# Uncharacterized protein (FTN_1382) in Francisella tularensis

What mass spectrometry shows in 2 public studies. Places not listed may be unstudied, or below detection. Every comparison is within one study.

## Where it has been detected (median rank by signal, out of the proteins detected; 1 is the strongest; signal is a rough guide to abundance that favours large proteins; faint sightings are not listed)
cultured cells  #410 of 1300 (1 study)

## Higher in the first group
membrane-enriched fraction of Francisella tularensis subsp. novicida U112 cultures; lpxL null mutant vs wild type, both at 21 °C: 1.5× (n=3)

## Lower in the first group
membrane-enriched fraction of Francisella tularensis subsp. novicida U112 cultures; lpxD1 null mutant vs wild type, both at 18 °C: 1.7× (n=3)